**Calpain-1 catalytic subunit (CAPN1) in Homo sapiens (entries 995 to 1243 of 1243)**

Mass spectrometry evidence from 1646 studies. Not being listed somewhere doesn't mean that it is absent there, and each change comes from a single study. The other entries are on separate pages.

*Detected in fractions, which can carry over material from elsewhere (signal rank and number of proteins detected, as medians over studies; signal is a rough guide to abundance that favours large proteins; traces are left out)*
- RPMI 8226 cells, cell surface | #550 of 3400 (1 study)
- amniotic fluid, extracellular vesicles | #610 of 4100 (2 studies, 490 to 730)
- MDA-MB-231 cells, culture medium | #500 of 2700 (3 studies, 390 to 520)
- HepG2 cells, mitochondria | #410 of 1700 (1 study)
- mesenchymal stromal cells, extracellular vesicles | #470 of 2200 (1 study)
- SW480 cells, extracellular vesicles | #460 of 2000 (1 study)
- AGS cells, extracellular vesicles | #400 of 1400 (1 study)
- MDA-MB-231 cells, extracellular vesicles | #480 of 2100 (1 study)
- kidney tubulointerstitium, cellular fraction | #480 of 2000 (1 study)
- IMR-90 cells, soluble fraction | #910 of 7100 (1 study)
- colorectal cancer cell lines, culture medium | #700 of 4100 (1 study)
- ascites, extracellular vesicles | #540 of 2400 (2 studies, 480 to 610)
- fibroblasts, organelles | #950 of 6700 (1 study)
- cancer-associated fibroblasts, culture medium | #740 of 4100 (1 study)
- BLaER1 cells, chromatin | #810 of 4800 (1 study)
- IMR-90 cells, insoluble fraction | #1000 of 7300 (1 study)
- fibroblasts, organelles (Homo sapiens with Murine respirovirus) | #960 of 6700 (1 study)
- aorta, whole extract | #520 of 2000 (1 study)
- LAPC-4 cells, extracellular vesicles | #890 of 5600 (1 study)
- H1299 cells, nuclear inclusions | #680 of 3300 (1 study)
- MIA PaCa-2 cells, culture medium | #610 of 2600 (1 study)
- PANC-1 cells, culture medium | #640 of 2800 (1 study)
- HCT116 cells, culture medium | #590 of 2400 (1 study)
- MCF7 cells, membrane and organelle fraction | #520 of 1800 (1 study)
- glomerulus, cellular fraction | #590 of 2300 (1 study)
- lung cancer cell lines, culture medium | #790 of 4100 (1 study)
- MDS-L cells, nucleus | #610 of 2400 (1 study)
- myotubes, culture medium | #620 of 2500 (1 study)
- myoblasts, membranes | #690 of 3000 (1 study)
- HEK293 cells, cytosol | #750 of 3500 (1 study)
- brain white matter, myelin | #860 of 4600 (1 study)
- Caco-2 cells, culture medium | #570 of 2000 (1 study)
- iPSC-derived astrocytes, extracellular vesicles | #770 of 3600 (1 study)
- Jurkat cells, extracellular vesicles | #830 of 4100 (2 studies, 700 to 960)
- iPSC-derived cardiac fibroblast matrix, decellularized extracellular matrix | #1000 of 5700 (1 study)
- EBV B lymphoblastoid cells, cell surface | #700 of 2700 (1 study)
- glioblastoma cells, culture medium | #670 of 2400 (1 study)
- iPSC-derived astrocytes, extracellular vesicles (Homo sapiens with JC polyomavirus) | #860 of 3600 (1 study)
- MDA-MB-231 cells, membranes | #950 of 4300 (1 study)
- SW480 cells, culture medium | #880 of 3700 (2 studies, 600 to 1100)
- HEK293F cells, cytoplasm | #1100 of 5700 (1 study)
- A549 cells, late endosomes (Homo sapiens with Influenza A virus) | #1300 of 7200 (1 study)
- glioblastoma cells, mitochondria-associated membranes | #1300 of 7500 (1 study)
- liver, low-speed pellet | #920 of 3600 (1 study)
- hippocampus, lysis buffer extract | #1000 of 4300 (1 study)
- iPSC-derived motor neurons, synaptosomes | #910 of 3300 (1 study)
- HCT116 cells, nucleus | #1000 of 4100 (2 studies, 780 to 1300)
- K562 cells, lysosomal insoluble fraction | #980 of 3600 (1 study)
- liver, microsomes | #1000 of 3800 (1 study)
- rhabdomyosarcoma cells, membranes | #1100 of 4500 (1 study)
- retina, RIPA buffer extract | #1200 of 4600 (1 study)
- HEK293 cells, soluble fraction | #1200 of 4300 (1 study)
- A549 cells, early endosomes (Homo sapiens with Influenza A virus) | #1800 of 7400 (1 study)
- fibroblasts, nucleus (Homo sapiens with Murine respirovirus) | #1800 of 6600 (1 study)
- NGP cells, plasma membrane | #1600 of 5500 (1 study)
- naive pluripotent stem cells, chromatin | #1700 of 5600 (1 study)
- fibroblasts, nucleus | #1800 of 6600 (1 study)
- HEK293T cells, microsomes | #1800 of 6400 (1 study)

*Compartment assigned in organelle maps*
- cytosol | U2OS cells, Flp-In 293 cells, HFFF2 cells, HEK293 cells, SGBS adipocytes, SGBS preadipocytes, THP-1 cells, iNeurons, iPSC-CMs, CFBE41o- cells, A549 cells
- cytoplasm | MRC-5 cells, fibroblasts, liver

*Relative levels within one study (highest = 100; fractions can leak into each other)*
- pleura cancer cell lines 100, large intestine cancer cell lines 91, thyroid cancer cells 89, kidney cancer cell lines 79, down to bone cancer cell lines 30
- HBMEC/ciB cells crude membranes 100, HBMEC/ciB cells plasma membrane 98, hCMEC/D3 cells crude membranes 48, hCMEC/D3 cells plasma membrane 40
- HCC1954 cells 100, HCC1187 cells 85, HCC70 cells 82, MCF7 cells 81, down to BT-549 cells 44
- foreskin fibroblasts 100, induced pluripotent stem cells 44, embryoid bodies 35
- HT-29 cells 100, induced pluripotent stem cells 45, RKO cells 38
- foreskin fibroblasts 100, embryonic stem cells 56, embryoid bodies 55
- BEL-1 cells cell surface 100, KOPN-8 cells cell surface 69, REH cells cell surface 68, RS4;11 cells cell surface 61, down to BV-173 cells cell surface 16
- stratum corneum 100, epidermis 84, dermis 21, subcutis 9
- SET-2 cells 100, KG-1a cells 85, ME-1 cells 63, HEL92.1.7 cells 56, down to SD-1 cells 23
- SK-MEL-1 cells 100, G-361 cells 82, SH-4 cells 73, RPMI-7951 cells 68, down to SK-MEL-3 cells 48
- TALL-104 cells 100, MHH-CALL-3 cells 73, COG-LL-355h cells 71, COG-LL-394h cells 68, down to HPB-ALL cells 33
- SU.86.86 cells 100, TT cells 96, COR-L24 cells 51, KYSE-270 cells 26
- AsPC-1 cells 100, PL45 cells 75, Hs 766T cells 60, MIA PaCa-2 cells 23
- foreskin fibroblasts 100, embryonic stem cells 55, 2102Ep cells 33
- fractions of trophectoderm stem cells: extracellular vesicles 100, whole 62, nanovesicles 17
- CAL-33 cells 100, SK-N-AS cells 35, Jurkat cells 33, HEK293T cells 9
- HCT116 cells 100, RPE1 cells 56, U2OS cells 41, HEK293T cells 23
- PLC/PRF/5 cells 100, SNU-387 cells 55, Hep3B cells 54, SNU-182 cells 52, down to Huh7 cells 22
- MCF7 cells 100, A431 cells 75, NCI-H2030 cells 48, LPS141 cells 48, down to SK-MEL-2 cells 17
- Panc 10.05 cells 100, AsPC-1 cells 72, HPAC cells 67, SW1990 cells 42, down to MIA PaCa-2 cells 14
- Jurkat cells 100, MCF7 cells 94, GAMG cells 86, HepG2 cells 74, down to HEK293 cells 21
- PLC/PRF/5 cells 100, SNU-387 cells 54, Hep3B cells 53, SNU-182 cells 52, down to Huh7 cells 22
- NCI-H1975 cells culture medium 100, NCI-H23 cells culture medium 57, NCI-H1437 cells culture medium 49
- CaOV3 cells 100, NIH:OVCAR-3 cells 88, KURAMOCHI cells 66, SK-OV-3 cells 57, down to ES-2 cells 26
- red blood cells 100, reticulocytes 57, bone marrow reticulocytes 30
- fractions of neural stem cells: cytosol 100, whole 93, nucleus 37
- MOLM-16 cells 100, K562 cells 44, NOMO-1 cells 37
- MDA-MB-231 cells 100, MCF10A cells 61, BT-549 cells 32
- fractions of MDA-MB-231 cells: large extracellular vesicles 100, blebbisomes 76, motile vesicles 61, small extracellular vesicles 40

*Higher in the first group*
- human A549 lung carcinoma cells (lysate) | actinomycin D + nutlin-3a vs untreated | 2.2-fold (n=3)
- human A673 Ewing sarcoma cells with doxycycline-inducible EWSR1-FLI1 shRNA | doxycycline-induced EWSR1-FLI1 knockdown vs untreated | 1.5-fold (n=3)
- albumin-depleted amniotic fluid from pregnant women | about 31-33 weeks vs about 20 weeks of gestation | 1.5-fold (n=7)
- blood plasma fractions of elderly patients after depletion of abundant proteins | activated platelet-rich plasma vs platelet-poor plasma | 9.3-fold (n=32)
- chronically stimulated human primary CD8+ T cells expanded in culture | TWS119 (7 µmol/L) vs DMSO | 1.5-fold (n=3)
- cerebrospinal fluid from human donors | 0.1% blood spike-in vs no blood | 2.8-fold (n=4)
- cerebrospinal fluid from human donors | 1% blood spike-in vs no blood | 17-fold (n=4)
- cerebrospinal fluid from human patients | subarachnoid hemorrhage vs control | 2.8-fold (n=4)
- differentiated epithelial cells of human colon organoids grown in vitro vs stem cells of human colon organoids grown in vitro | differentiated cells vs stem cells | 1.5-fold (n=3)
- conditioned medium of human H1299 leader subpopulation cells vs conditioned medium of human H1299 follower subpopulation cells | leader vs follower subpopulation | 3.9-fold (n=4)
- embryoid bodies differentiated from human HS980 embryonic stem cells vs human HS980 embryonic stem cells | embryoid body differentiation vs undifferentiated stem cells | 1.3-fold (n=3)
- human EW-3 Ewing sarcoma cells with doxycycline-inducible EWSR1-ERG shRNA | doxycycline-induced EWSR1-ERG knockdown vs untreated | 1.6-fold (n=3)
- secretome of human fallopian tube secretory epithelial cells expanded in culture from tubal tissue | 5 µM clomiphene citrate (24 h) vs untreated | 1.7-fold (n=3)
- frontal cortex tissue homogenates from human donors | cerebral amyloid angiopathy vs non-demented controls (Braak 0-3) | 1.5-fold (n=5)
- human HCC827 lung adenocarcinoma cells | gefitinib-resistant HCC827/GR vs parental HCC827 | 3.8-fold (n=3)
- urea-soluble insoluble fraction of human HEK293 cells transfected with huntingtin exon 1 constructs | Httex1 72Q-GFP vs GFP alone | 2.2-fold (n=3)
- human HEK293 cells | MRPS27 knockout vs wild type | 1.6-fold (n=4)
- human HL-60 cells | ATRA (10 µM, 72 h) vs no ATRA, wild type | 1.7-fold (n=2)
- human hTERT RPE-1 retinal pigment epithelial cells | ionizing radiation-induced senescence vs proliferating cells | 1.6-fold (n=4)
- human Huh7.5 hepatoma cells transduced with lentivirus | Zika virus infection vs mock, in empty-vector control cells | 2-fold (n=4)
- human Huh7.5 hepatoma cells transduced with lentivirus | dengue virus 2 infection vs mock, in empty-vector control cells | 2-fold (n=5)
- human imBMEP-A immortalized bone marrow erythroid progenitor cells | day 7 vs day 0 of differentiation | 4.2-fold (n=8)
- human iPSC-derived endothelial cells vs human induced pluripotent stem cells | iPSC-derived endothelial cells (day 21) vs undifferentiated iPSCs | 2.4-fold (n=3)
- human induced pluripotent stem cells differentiated into keratinocytes in culture | day 17 of differentiation vs day 0 | 4.1-fold (n=5)
- human Ff-I01 iPSCs differentiated into hepatocyte-like cells in 2D culture | day 21 of differentiation vs day 0 iPSCs | 1.4-fold (n=3)
- human jejunal enteroids derived from adult stem cells | apical-out suspension culture vs Matrigel culture, both in differentiation medium for 6 days | 1.5-fold (n=4)
- lysosomes isolated by Lyso-IP from human K562 CRISPRi cells (total lysosomal extract) | ATP6V1E1 knockdown vs non-targeting control | 1.6-fold (n=3)
- adjacent non-tumour kidney tissue from patients with chromophobe renal cell carcinoma | chromophobe renal cell carcinoma tumour vs adjacent healthy kidney tissue | 2.1-fold (n=10)
- immortalized human KM155C25 skeletal muscle satellite cells | differentiation day 3 (72 h) vs proliferating myoblasts (day -1) | 1.3-fold (n=3)
- immortalized human KM155C25 skeletal muscle satellite cells | differentiation day 4 (96 h) vs proliferating myoblasts (day -1) | 1.5-fold (n=3)
- human LNCaP cells grown in charcoal-stripped serum medium | 10 nM R1881 vs ethanol vehicle | 1.6-fold (n=3)
- human LUHMES cells differentiated towards neurons in culture | day 15 of differentiation vs day 0, wild type | 4.7-fold (n=3)
- airway cells laser-microdissected from human lung tissue sections | fibrotic honeycomb airways vs non-fibrotic control airways | 1.6-fold (n=6)
- human MCF7 breast cancer cells | long-term estrogen-deprived (LTED) cells in their own estrogen-free medium vs parental cells in normal medium | 1.7-fold (n=3)
- human MCF7 breast cancer cells | long-term estrogen deprivation vs parental regular medium | 1.7-fold (n=3)
- human MCF7 breast cancer cells | fulvestrant (15 days) vs untreated | 8.2-fold (n=3)
- human MDA-MB-231 breast cancer cells | palbociclib (7 days) vs DMSO, in serum-containing medium | 1.9-fold (n=2)
- human MDA-MB-231 breast cancer cells | palbociclib (7 days) vs DMSO, serum-free medium for the last 24 h | 1.7-fold (n=3)
- serum-free culture medium of human MDA-MB-231 breast cancer cells | palbociclib (7 days) vs DMSO | 1.5-fold (n=3)
- human MDA-MB-231 breast cancer cells vs human MCF-10A breast epithelial cells | MDA-MB-231 triple-negative breast cancer cells vs non-tumorigenic MCF-10A cells | 1.7-fold (n=9)
- human MDA-MB-231 triple-negative breast cancer cells | radioresistant vs parental (radiosensitive) | 1.9-fold (n=3)
- human MO3.13 oligodendroglial cell line | PMA (96 h) vs untreated | 1.5-fold (n=3)
- extracellular vesicles secreted by human MOLM-14 acute myeloid leukemia cells | 100 nM crenolanib vs DMSO control | 1.3-fold (n=3)
- extracellular vesicles secreted by human MOLM-14 acute myeloid leukemia cells | 10 nM crenolanib plus 50 nM HPI-1 vs DMSO control | 1.4-fold (n=3)
- human PANC-1 pancreatic cancer cells | RMC-7977 (168 h) vs DMSO | 1.6-fold (n=3)
- human RC-K8 lymphoma cell clones | ZNF217 knockout vs wild type | 1.4-fold (n=4)
- human RD-ES Ewing sarcoma cells with doxycycline-inducible EWSR1-FLI1 shRNA | doxycycline-induced EWSR1-FLI1 knockdown vs untreated | 1.8-fold (n=3)
- human erythrocytes isolated from peripheral blood vs human circulating reticulocytes isolated from peripheral blood | erythrocytes vs circulating reticulocytes | 1.7-fold (n=4)
- human ReNcell neural stem cells differentiated into neurons | day 8 vs day 0 of neuronal induction, 2D culture | 2.2-fold (n=2)
- human ReNcell neural stem cells differentiated into neurons | day 18 vs day 0 of neuronal induction, 2D culture | 2.1-fold (n=2)
- human SH-SY5Y neuroblastoma cells | retinoic acid (7 days) vs vehicle | 1.8-fold (n=3)
- human SH-SY5Y neuroblastoma cells | FT671 vs DMSO, undifferentiated | 1.7-fold (n=3)
- skin tape strips from adults with moderate-to-severe atopic dermatitis, abrocitinib arm | abrocitinib 4 weeks vs before treatment, lesional skin | 1.6-fold (n=11)
- human SK-MEL-239 BRAF V600E melanoma cells | KSR1 knockout vs parental | 2.1-fold (n=3)
- sonicate fluid from arthroplasty components removed at revision surgery from people | periprosthetic joint infection vs non-infectious arthroplasty failure | 1.5-fold (n=24)
- postoperative abdominal drain fluid from patients after pancreatic surgery | postoperative leakage vs no leakage, day 3 after surgery | 1.5-fold (n=14)
- formalin-fixed paraffin-embedded testis biopsies from men with azoospermia | Sertoli cell only syndrome vs obstructive azoospermia with normal spermatogenesis | 1.9-fold (n=9)
- culture supernatant of human THP-1 cells | TNF plus cycloheximide (24 h) vs before treatment | 2.3-fold (n=4)
- urine of adult people | CKD stage 5 vs healthy controls | 6-fold (n=6)
- tissue-engineered human veins | reconditioning with whole blood vs decellularized | 3.4-fold (n=15)
- laser-microdissected formalin-fixed post-mortem human brain tissue | MS chronic inactive lesion vs control white matter | 2.3-fold (n=3)

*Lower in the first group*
- human 22Rv1 prostate cancer cells vs human RWPE-1 benign prostate epithelial cells | 22Rv1 prostate cancer cells vs benign RWPE-1 cells, both in MEM | 2.9-fold (n=3)
- human A1847 ovarian cancer cells | dBET6-resistant vs parental | 2-fold (n=4)
- human A1847 ovarian cancer cells | thalidomide-degrader-resistant vs parental | 1.6-fold (n=4)
- primary human brain astrocytes cultured from healthy cortical tissue | SARS-CoV-2 infection vs mock | 1.3-fold (n=3)
- primary human brain astrocytes cultured from healthy cortical tissue | HIV-1 and SARS-CoV-2 co-infection vs mock | 1.7-fold (n=3)
- primary B cells isolated from human peripheral blood and cultured | EBV infection (2 days) vs uninfected | 1.8-fold (n=3)
- primary B cells isolated from human peripheral blood and cultured | EBV infection (4 days) vs uninfected | 2.3-fold (n=3)
- primary B cells isolated from human peripheral blood and cultured | EBV infection (7 days) vs uninfected | 2.2-fold (n=3)
- primary B cells isolated from human peripheral blood and cultured | EBV infection (14 days) vs uninfected | 1.9-fold (n=3)
- primary B cells isolated from human peripheral blood and cultured | EBV infection (28 days) vs uninfected | 1.7-fold (n=3)
- human bone marrow reticulocytes vs human circulating reticulocytes isolated from peripheral blood | bone marrow (immature) reticulocytes vs circulating reticulocytes | 1.9-fold (n=4)
- human BT-549 breast cancer cells vs human MCF-10A breast epithelial cells | BT-549 triple-negative breast cancer cells vs non-tumorigenic MCF-10A cells | 1.8-fold (n=9)
- human Caki-1 clear cell renal carcinoma cells | ERRα shRNA knockdown vs control shRNA | 1.6-fold (n=3)
- human cerebral organoids derived from stem cells | day 25 vs day 0 of differentiation | 1.4-fold (n=4)
- human cerebral organoids derived from stem cells | day 43 vs day 0 of differentiation | 1.4-fold (n=4)
- human cerebral organoids derived from stem cells | day 70 vs day 0 of differentiation | 1.3-fold (n=4)
- normal human epidermal keratinocytes cultured from neonatal foreskin | Q-VD-OPh vs DMSO vehicle | 1.6-fold (n=3)
- esophageal biopsies from humans | Barrett's esophagus vs normal esophagus | 1.9-fold (n=5)
- laser-microdissected epithelial cells from human fallopian tube lesions and high-grade serous carcinoma | invasive carcinoma vs FOXJ1-negative epithelium | 1.6-fold (n=6)
- human Hep3B hepatoma cells with endogenous PNPLA3 (HiBiT-tagged) | PNPLA3-I148M vs wild-type PNPLA3 | 1.4-fold (n=8)
- human HMC3 microglial cells | narciclasine (24 h) vs DMSO | 1.9-fold (n=3)
- human HMC3 microglial cells | Torin2 (24 h) vs DMSO | 1.5-fold (n=3)
- H9 human embryonic stem cells differentiating into induced neurons by NGN2 induction | day 4 vs day 0 of neuronal differentiation | 1.4-fold (n=2)
- H9 human embryonic stem cells differentiating into induced neurons by NGN2 induction | day 6 vs day 0 of neuronal differentiation | 1.7-fold (n=2)
- H9 human embryonic stem cells differentiating into induced neurons by NGN2 induction | day 8 vs day 0 of neuronal differentiation | 3.1-fold (n=2)
- H9 human embryonic stem cells differentiating into induced neurons by NGN2 induction | day 10 vs day 0 of neuronal differentiation | 3.7-fold (n=2)
- H9 human embryonic stem cells differentiating into induced neurons by NGN2 induction | day 12 vs day 0 of neuronal differentiation | 3-fold (n=2)
- human iPSC-derived cells carrying doxycycline-inducible NGN2, cultured feeder-free | day 7 of neuronal induction vs undifferentiated iPSCs | 2-fold (n=3)
- human iPSC-derived cells carrying doxycycline-inducible NGN2, cultured feeder-free | day 14 of neuronal induction vs undifferentiated iPSCs | 1.6-fold (n=3)
- human induced pluripotent stem cells 201B7 vs human dermal fibroblasts HDF1388 in culture | iPSC 201B7 vs parental dermal fibroblasts | 2.8-fold (n=3)
- human iPSC-derived cardiomyocytes | day 60 vs day 5 of maturation, cTnC D65A mutant | 1.6-fold (n=3)
- human KOLF2.1J iPSCs differentiated into neurons in culture | day 3 of neuronal differentiation vs undifferentiated iPSCs | 1.5-fold (n=5)
- human Ff-I01 iPSCs differentiated into hepatocyte-like cells in 2D culture | day 17 of differentiation vs day 0 iPSCs | 1.5-fold (n=2)
- human LNCaP prostate cancer cells vs human RWPE-1 benign prostate epithelial cells | LNCaP prostate cancer cells vs benign RWPE-1 cells, both in MEM | 3.2-fold (n=3)
- surgically resected lung tissue from lung adenocarcinoma patients | lung adenocarcinoma vs matched adjacent normal lung | 1.6-fold (n=22)
- 3D neural stem cell spheroids derived from human SBAD2 iPSCs by neural induction vs human SBAD2 induced pluripotent stem cells | day 21 neural stem cells vs day 0 iPSCs | 1.6-fold (n=5)
- human PaTu-8902 pancreatic cancer cells | 5 uM brequinar (24 h) vs DMSO | 1.5-fold (n=3)
- human PaTu-8902 pancreatic cancer cells | 500 nM brequinar (7 days) vs DMSO | 1.6-fold (n=3)
- human PaTu-8902 pancreatic cancer cells | 5 uM brequinar (7 days) vs DMSO | 1.4-fold (n=3)
- laser-microdissected cells from formalin-fixed prostate tissue of a patient with signet ring cell carcinoma | signet ring carcinoma cells vs non-cancerous epithelial cells | 2.2-fold (n=3)
- hemoglobin-depleted erythrocyte ghosts from human donor blood | blood frozen at -80 °C for 21 days vs fresh, ghosts | 8.2-fold (n=3)
- human pluripotent stem cells differentiating into cerebral organoids | 4 days vs 0 min of differentiation | 1.4-fold (n=4)
- human pluripotent stem cells differentiating into cerebral organoids | 8 days vs 0 min of differentiation | 1.5-fold (n=4)
- human SW620 colorectal cancer cells | oxaliplatin vs untreated, both with OGT knockdown | 2.3-fold (n=3)
- in vitro stimulated primary human T cells | chronic vs acute stimulation at day 6 | 2.1-fold (n=3)
- in vitro stimulated primary human T cells | chronic vs acute stimulation at day 8 | 2.6-fold (n=3)
- tear fluid collected on Schirmer strips from human adults | Sjögren's syndrome dry eye vs healthy subjects | 22-fold (n=6)
- extracellular vesicles from human U266 multiple myeloma cells vs extracellular vesicles from human MM.1s multiple myeloma cells | U266 EVs vs MM.1s EVs | 5.9-fold (n=3)
- human U-2 OS osteosarcoma cells | CPSF6 knockdown vs non-silencing control, both at 37 °C | 1.5-fold (n=4)

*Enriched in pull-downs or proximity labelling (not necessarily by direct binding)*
- anti-FLAG pull-downs from human BT-12 atypical teratoid rhabdoid tumor cells | 3xFLAG-AMBRA1 pull-down vs 3xFLAG alone | 2.1-fold (n=5)
- anti-FLAG pull-downs from human BT-16 atypical teratoid rhabdoid tumor cells | 3xFLAG-AMBRA1 pull-down vs 3xFLAG alone | 2.4-fold (n=5)
- GFP pull-downs from human cultured epithelial cells | TXNDC15-GFP pull-down vs control IP | 42-fold (n=2)
- BioID streptavidin pull-downs of BirA*-GR from human Flp-In T-REx 293 cells vs streptavidin pull-downs of BirA* control from human Flp-In T-REx 293 cells | BirA*-GR pull-down vs BirA* alone, both with dexamethasone | 4.6-fold (n=2)
- anti-FLAG pull-downs from human HEK293 cells stably expressing Gαq with doxycycline-inducible FLAG-RhoA | FLAG-RhoA induced with doxycycline vs no doxycycline | 2.7-fold (n=3)
- anti-FLAG pull-downs from human HEK293T cells co-expressing PLD3 and FICD | PLD3-FLAG pull-down vs untagged PLD3 control | 6.1-fold (n=3)
- immunoprecipitates from human induced pluripotent stem cells | anti-G9a pull-down vs control IgG pull-down | quantified only in G9a IP (n=3, technical repeats)
- streptavidin pull-downs of biotinylated proteins from human MRC-5/hTERT lung fibroblasts expressing TurboID fusions | STAT1-TurboID vs TurboID-GFP, both with IFN-α2 for 20 min | 2.8-fold (n=3)
- anti-EVI1 immunoprecipitates from nuclear lysates of human MUTZ3 cells vs IgG control immunoprecipitates from nuclear lysates of human MUTZ3 cells | EVI1 IP vs IgG IP, in 4x PLASS control cells | quantified only in EVI1 IP PLASS (n=3)
- StcE E447D mucin pull-downs from human OVCAR-3 ovarian cancer cell lysate vs human OVCAR-3 ovarian cancer cell lysate | StcE E447D pull-down vs unenriched lysate | 26-fold (n=3)
- StcE E447D mucin pull-downs from human SK-BR-3 breast cancer cell lysate vs human SK-BR-3 breast cancer cell lysate | StcE E447D pull-down vs unenriched lysate | 28-fold (n=3)
- anti-GFP nanobody pull-downs from nuclear extracts of human U2OS cells | YFP-PML pull-down vs wild-type control pull-down, both untreated | 3.1-fold (n=4)
- anti-GFP nanobody pull-downs from nuclear extracts of human U2OS cells | YFP-PML pull-down vs wild-type control pull-down, both treated with 1 uM arsenic for 2 h | 3.8-fold (n=4)
- immunoprecipitates from human U2OS cells | anti-SUMO2/3 IP vs control IgG IP, in SENP3 knockout cells | 2.7-fold (n=3)
- streptavidin pull-downs of biotinylated proteins from human U87-MG cells expressing doxycycline-induced MX2 constructs with TurboID | MX2-TurboID fusion vs TurboID released from MX2 (T2A control), both infected with HSV-1 | 2.3-fold (n=4)

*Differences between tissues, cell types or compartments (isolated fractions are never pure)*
- Homo sapiens | embryonal carcinoma cells vs foreskin fibroblasts | 2.8-fold lower (n=3)
- Homo sapiens A549 cells | late vs early endosomes, infected without amphotericin B | 1.6-fold higher (n=3)
- Homo sapiens extracellular vesicles | adipocyte-fraction EVs vs stromal vascular fraction EVs | 3.4-fold lower (n=11)
- Homo sapiens | primary adipocytes vs stromal vascular fraction | 1.9-fold lower (n=7)
- extracellular vesicles isolated by density gradient from postmortem brain tissue of individuals with Alzheimer's disease | density fraction 4 (endo-lysosomal-enriched EVs) vs fraction 1 (plasma membrane-enriched EVs) | 1.5-fold lower (n=8)
- extracellular vesicles isolated by density gradient from postmortem brain tissue of individuals with Alzheimer's disease | density fraction 8 vs fraction 1 | 1.9-fold lower (n=5)
- archival FFPE triple-negative breast cancer tissue, laser-microdissected cellular neighborhoods | immune-enriched vs tumor-enriched cellular neighborhood | 1.8-fold higher (n=4)
- Homo sapiens CD4+ T cells | nucleus vs cytosol, resting cells | 4.2-fold lower (n=3)
- Homo sapiens CD4+ T cells | membrane/organelle fraction vs cytosol, resting cells | 3.1-fold lower (n=3)
- Homo sapiens | artery vs adjacent parenchyma, non-demented control | 1.6-fold higher (n=4)
- Homo sapiens | cultured fibroblasts vs cultured keratinocytes | 2.2-fold lower (n=5)
- Homo sapiens | embryonic stem cells vs foreskin fibroblasts | 1.8-fold lower (n=3)
- Homo sapiens | fibroblasts vs iPSCs | 2.3-fold higher (n=3)
- Homo sapiens | foreskin fibroblasts vs H9 embryonic stem cells | 1.7-fold higher (n=3)
- Homo sapiens | foreskin fibroblasts vs HS980 embryonic stem cells | 1.4-fold higher (n=3)
- Homo sapiens foreskin fibroblasts | nuclear vs cytoplasmic fraction, mock-infected | 7.3-fold lower (n=3)
- Homo sapiens plasma membrane | HBMEC/ciB vs hCMEC/D3 plasma membrane | 2.5-fold higher (n=3)
- Homo sapiens | immortalized HCMEC/D3 cells vs primary HBMVEC | 2.9-fold lower (n=3)
- Homo sapiens HEK293F cells | nuclear fraction vs cytoplasmic fraction | 6.1-fold lower (n=4)
- human HEK293T cells expressing cleavable epitope-tagged REEP5 | microsomes vs cell lysate | 1.5-fold lower (n=3)
- human HEK293T cells expressing cleavable epitope-tagged SEC61b | microsomes vs cell lysate | 1.4-fold lower (n=3)
- Homo sapiens | HT-29 cells vs iPSCs | 2.2-fold higher (n=3)
- Homo sapiens | HUVECs vs iPSCs | 2.7-fold higher (n=3)
- Homo sapiens iPSC-derived cortical neurons | neurites vs somata, wild-type ZNF804A | 1.6-fold higher (n=5)
- Homo sapiens | KURAMOCHI vs CAOV3 cells | 1.5-fold lower (n=6)
- Homo sapiens | MCF-7 vs HEK293 cells | 5.3-fold higher (n=3)
- extracellular vesicles from human MDA-MB-231 breast cancer cells | MoVes vs small EVs | 1.6-fold higher (n=3)
- human neural stem cells | nucleus vs whole cell input | 2.4-fold lower (n=4)
- human neural stem cells | nucleus vs cytosol | 2.5-fold lower (n=4)
- Homo sapiens | PC3 vs 22RV1 cells, both vehicle controls in full medium | 2-fold higher (n=2)
- human SW480 colorectal cancer cells | small membrane-bound remnants vs cell lysate | 1.6-fold higher (n=3)
- Homo sapiens trophectoderm stem cells | extruded nanovesicles vs whole cell lysate | 4-fold lower (n=5)
- Homo sapiens trophectoderm stem cells | extracellular vesicles vs whole cell lysate | 1.7-fold higher (n=6)

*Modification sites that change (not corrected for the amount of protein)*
- K84 acetylation (P07384): human HAP1 cells | HDAC3 knockout with catalytically inactive HDAC3 vs wild type | 1.4-fold lower (n=3)
- S2 phosphorylation (P07384): human DLD-1 cells | 10% serum (10 min) vs untreated | 1.8-fold lower (n=4)